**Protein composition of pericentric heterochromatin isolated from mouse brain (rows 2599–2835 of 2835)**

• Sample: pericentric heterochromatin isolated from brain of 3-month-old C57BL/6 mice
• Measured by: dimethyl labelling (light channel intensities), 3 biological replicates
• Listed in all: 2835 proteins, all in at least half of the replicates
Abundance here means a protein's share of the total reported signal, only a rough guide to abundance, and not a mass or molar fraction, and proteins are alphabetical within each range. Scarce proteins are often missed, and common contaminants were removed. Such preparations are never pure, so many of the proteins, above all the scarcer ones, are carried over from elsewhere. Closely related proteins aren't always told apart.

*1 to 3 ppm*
Symbol	Protein
Aar2	Protein AAR2 homolog
Actr10	Actin-related protein 10
Actr3	Actin-related protein 3
Add2	Beta-adducin
Amfr	E3 ubiquitin-protein ligase AMFR
Anks1b	Ankyrin repeat and sterile alpha motif domain-containing protein 1B
Arhgap35	Rho GTPase-activating protein 35
Arhgap39	Rho GTPase-activating protein 39
Arl1	ADP-ribosylation factor-like protein 1
Arpc1a	Actin-related protein 2/3 complex subunit 1A
Babam2	BRISC and BRCA1-A complex member 2
Bag2	BAG family molecular chaperone regulator 2
Bcor	BCL-6 corepressor
Bcr	Breakpoint cluster region protein
Bin1	Myc box-dependent-interacting protein 1
Brpf3	Bromodomain and PHD finger-containing protein 3
Cadps	Calcium-dependent secretion activator 1
Cbfa2t2	Protein CBFA2T2
Cbln4	Cerebellin-4
Ccnc	Cyclin-C
Coasy	Bifunctional coenzyme A synthase
Coro2a	Coronin-2A
Cradd	Death domain-containing protein CRADD
Ctnna2	Catenin alpha-2
Cul9	Cullin-9
Custos	Protein CUSTOS
Dctn5	Dynactin subunit 5
Dhx32	Putative pre-mRNA-splicing factor ATP-dependent RNA helicase DHX32
Dhx37	DEAH (Asp-Glu-Ala-His) box polypeptide 37
Dhx40	Probable ATP-dependent RNA helicase DHX40
Dnajc11	DnaJ homolog subfamily C member 11
Dync1i1	Cytoplasmic dynein 1 intermediate chain 1
Dzip3	E3 ubiquitin-protein ligase DZIP3
Ell	RNA polymerase II elongation factor ELL
Endog	Endonuclease G, mitochondrial
Enox1	Ecto-NOX disulfide-thiol exchanger 1
Esyt2	Extended synaptotagmin-2
Fam193a	Protein FAM193A
Fga	Fibrinogen alpha chain
Fmo1	Flavin-containing monooxygenase 1
Foxp2	Forkhead box protein P2
Ftsj3	pre-rRNA 2'-O-ribose RNA methyltransferase FTSJ3
Gabrd	Gamma-aminobutyric acid receptor subunit delta
Gdpd1	Lysophospholipase D GDPD1
Get4	Golgi to ER traffic protein 4 homolog
Ggt7	Glutathione hydrolase 7
Gnas	Guanine nucleotide-binding protein G(s) subunit alpha isoforms short
Gosr1	Golgi SNAP receptor complex member 1
Gosr2	Golgi SNAP receptor complex member 2
Grin1	Glutamate receptor ionotropic, NMDA 1
Gtf2b	Transcription initiation factor IIB
Hdac5	Histone deacetylase 5
Herc2	E3 ubiquitin-protein ligase HERC2
Hprt1	Hypoxanthine-guanine phosphoribosyltransferase
Hspa14	Heat shock 70 kDa protein 14
Hspb1	Heat shock protein beta-1
Inka2	PAK4-inhibitor INKA2
Itfg1	T-cell immunomodulatory protein
Kat6a	Histone acetyltransferase KAT6A
Kcna1	Potassium voltage-gated channel subfamily A member 1
Kdm3b	Lysine-specific demethylase 3B
Kdm6a/Uty	Lysine-specific demethylase 6A
Kif5a	Kinesin heavy chain isoform 5A
Klhl29	Kelch-like protein 29
Kndc1	Kinase non-catalytic C-lobe domain-containing protein 1
Larp6	La-related protein 6
Lmf2	Lipase maturation factor 2
Lmtk3	Serine/threonine-protein kinase LMTK3
Madd	MAP kinase-activating death domain protein
Magee2	MAGE family member E2
Map4k2	Mitogen-activated protein kinase kinase kinase kinase 2
Mapk11	Mitogen-activated protein kinase 11
Mat2b	Methionine adenosyltransferase 2 subunit beta
Mbtd1	MBT domain-containing protein 1
Mpnd	MPN domain-containing protein
Mpped2	Metallophosphoesterase MPPED2
Mrrf	Ribosome-recycling factor, mitochondrial
Mtnd1	NADH-ubiquinone oxidoreductase chain 1
Nap1l2	Nucleosome assembly protein 1-like 2
Nck2	Cytoplasmic protein NCK2
Ndufa7	NADH dehydrogenase [ubiquinone] 1 alpha subcomplex subunit 7
Nfil3	Nuclear factor interleukin-3-regulated protein
Noc4l	Nucleolar complex protein 4 homolog
Nopchap1	NOP protein chaperone 1
Npas3	Neuronal PAS domain-containing protein 3
Nr2f1	COUP transcription factor 1
Nrbp1	Nuclear receptor-binding protein
Olig1	Oligodendrocyte transcription factor 1
Orc2	Origin recognition complex subunit 2
Orc3	Origin recognition complex subunit 3
P4htm	Transmembrane prolyl 4-hydroxylase
Pafah1b1	Platelet-activating factor acetylhydrolase IB subunit beta
Patz1	POZ (BTB) and AT hook-containing zinc finger 1
Paxip1	PAX-interacting protein 1
Pcmt1	Protein-L-isoaspartate(D-aspartate) O-methyltransferase
Pgr	Progesterone receptor
Pknox1	Homeobox protein PKNOX1
Pknox2	Homeobox protein PKNOX2
Pop1	Processing of precursor 1, ribonuclease P/MRP family, (S. cerevisiae)
Ppip5k2/Ppip5k1	Inositol hexakisphosphate and diphosphoinositol-pentakisphosphate kinase 2
Ppm1l	Protein phosphatase 1L
Ppp1r12a	Protein phosphatase 1 regulatory subunit 12A
Prdm8	PR domain zinc finger protein 8
Prkaa2	5'-AMP-activated protein kinase catalytic subunit alpha-2
Prorsd1	Prolyl-tRNA synthetase associated domain-containing protein 1
Prpsap1	Phosphoribosyl pyrophosphate synthase-associated protein 1
Prune1	Exopolyphosphatase PRUNE1
Psma6	Proteasome subunit alpha type-6
Psmd6	26S proteasome non-ATPase regulatory subunit 6
Ptov1	Prostate tumor-overexpressed gene 1 protein homolog
Rab11b/Rab11a	Ras-related protein Rab-11B
Rab14	Ras-related protein Rab-14
Rab1b	Ras-related protein Rab-1B
Rad54l2	Helicase ARIP4
Rai2	Retinoic acid-induced protein 2
Rap1a	Ras-related protein Rap-1A
Rapgefl1	Rap guanine nucleotide exchange factor-like 1
Rasgrp1	RAS guanyl-releasing protein 1
Rexo1	RNA exonuclease 1 homolog
Rfx7	DNA-binding protein RFX7
Rfxank	DNA-binding protein RFXANK
Rint1	RAD50-interacting protein 1
Rpp30	Ribonuclease P protein subunit p30
Setx	Probable helicase senataxin
Skt	Sickle tail protein
Slc39a7	Zinc transporter SLC39A7
Slc4a10	Sodium-driven chloride bicarbonate exchanger
Slc4a4	Electrogenic sodium bicarbonate cotransporter 1
Smg7	Nonsense-mediated mRNA decay factor SMG7
Snapc3	snRNA-activating protein complex subunit 3
Sorbs1	Sorbin and SH3 domain-containing protein 1
Stx16	Syntaxin-16
Tbcel	Tubulin-specific chaperone cofactor E-like protein
Tcaf1	TRPM8 channel-associated factor 1
Tmcc2	Transmembrane and coiled-coil domains protein 2
Tmed5	Transmembrane emp24 domain-containing protein 5
Tomm40	Mitochondrial import receptor subunit TOM40 homolog
Trappc2	Trafficking protein particle complex subunit 2
Ttc13	Tetratricopeptide repeat domain 13
Ttll12	Tubulin--tyrosine ligase-like protein 12
Txnl1	Thioredoxin-like protein 1
Ubxn7	UBX domain-containing protein 7
Uggt1	UDP-glucose:glycoprotein glucosyltransferase 1
Unc80	Protein unc-80 homolog
Uprt	Uracil phosphoribosyltransferase homolog
Usp3	Ubiquitin carboxyl-terminal hydrolase 3
Usp46/Usp12	Ubiquitin carboxyl-terminal hydrolase 46
Utp3	Something about silencing protein 10
Utp6	U3 small nucleolar RNA-associated protein 6 homolog
Wdr3	WD repeat-containing protein 3
Wdr36	WD repeat domain 36
Wdr45	WD repeat domain phosphoinositide-interacting protein 4
Wdr75	WD repeat-containing protein 75
Wipi2	WD repeat domain phosphoinositide-interacting protein 2
Xpot	Exportin-T
Zbtb16	Zinc finger and BTB domain containing 16
Zbtb21	Zinc finger and BTB domain containing 21
Zer1	Protein zer-1 homolog
Zfp169	Zinc finger protein 169
Zfp212	Zinc finger protein 212
Zfp267	Zinc finger protein 267
Zfp874b	Regulator of sex-limitation candidate 16
Zmat1	Zinc finger matrin-type protein 1

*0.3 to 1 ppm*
Symbol	Name
Aars1	Alanine--tRNA ligase, cytoplasmic
Actr1a	Alpha-centractin
Afg3l2	Mitochondrial inner membrane m-AAA protease component AFG3L2
Agap2	Arf-GAP with GTPase, ANK repeat and PH domain-containing protein 2
Amph	Amphiphysin
Arl3	ADP-ribosylation factor-like protein 3
Arx	Homeobox protein ARX
B3gat3	Galactosylgalactosylxylosylprotein 3-beta-glucuronosyltransferase 3
Cand1	Cullin-associated NEDD8-dissociated protein 1
Capns1	Calpain small subunit 1
Cdkn2d	Cyclin-dependent kinase 4 inhibitor D
Cgnl1	Cingulin-like protein 1
Chfr	E3 ubiquitin-protein ligase CHFR
Ctnna1	Catenin alpha-1
Ctnnd1	Catenin delta-1
Cygb	Cytoglobin
Ddhd1	Phospholipase DDHD1
Deptor	DEP domain-containing mTOR-interacting protein
Dmwd	Dystrophia myotonica WD repeat-containing protein
Dnm1l	Dynamin-1-like protein
Egr4	Early growth response protein 4
Ell2	RNA polymerase II elongation factor ELL2
Elmod1	ELMO domain-containing protein 1
Ercc6	DNA excision repair protein ERCC-6
Fat2	Protocadherin Fat 2
Fen1	Flap endonuclease 1
Fndc3a	Fibronectin type-III domain-containing protein 3A
Fsbp	Fibrinogen silencer-binding protein
Galc	Galactocerebrosidase
Golph3	Golgi phosphoprotein 3
Gsn	Gelsolin
Hectd3	E3 ubiquitin-protein ligase HECTD3
Hgh1	Protein HGH1 homolog
Kansl3	KAT8 regulatory NSL complex subunit 3
Kcmf1	E3 ubiquitin-protein ligase KCMF1
Lin9	Protein lin-9 homolog
Lrrc73	Leucine-rich repeat-containing protein 73
Miga2	Mitoguardin 2
Mpdu1	Mannose-P-dolichol utilization defect 1 protein
Mroh1	Maestro heat-like repeat-containing protein family member 1
N4bp2l1	NEDD4-binding protein 2-like 1
Naa35	N-alpha-acetyltransferase 35, NatC auxiliary subunit
Narf	Nuclear prelamin A recognition factor
Ntpcr	Cancer-related nucleoside-triphosphatase homolog
Pex6	Peroxisomal ATPase PEX6
Polr3a	DNA-directed RNA polymerase
Ppm1h	Protein phosphatase 1H
Psmb2	Proteasome subunit beta type-2
Rab35	Ras-related protein Rab-35
Ranbp6	Ran-binding protein 6
Rcor2	REST corepressor 2
Recql	ATP-dependent DNA helicase Q1
Rnf112	RING finger protein 112
S100a1	Protein S100-A1
Secisbp2l	Selenocysteine insertion sequence-binding protein 2-like
Sestd1	SEC14 domain and spectrin repeat-containing protein 1
Sfxn1	Sideroflexin-1
Sik3	Serine/threonine-protein kinase SIK3
Sp2	Transcription factor Sp2
Stard4	StAR-related lipid transfer protein 4
Syne3	Nesprin-3
Tab1	TGF-beta-activated kinase 1 and MAP3K7-binding protein 1
Tamm41	Phosphatidate cytidylyltransferase, mitochondrial
Thrb	Thyroid hormone receptor beta
Tmtc3	Protein O-mannosyl-transferase TMTC3
Tsg101	Tumor susceptibility gene 101 protein
Vps52	Vacuolar protein sorting-associated protein 52 homolog
Wdr35	WD repeat-containing protein 35
Wwp2	NEDD4-like E3 ubiquitin-protein ligase WWP2
Zbtb47	Zinc finger and BTB domain containing 47
Zfp777	Zinc finger protein 777
Zswim1	Zinc finger SWIM domain-containing protein 1

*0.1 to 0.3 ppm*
Symbol	Protein
Armcx4	Armadillo repeat containing, X-linked 4
Unkl	Putative E3 ubiquitin-protein ligase UNKL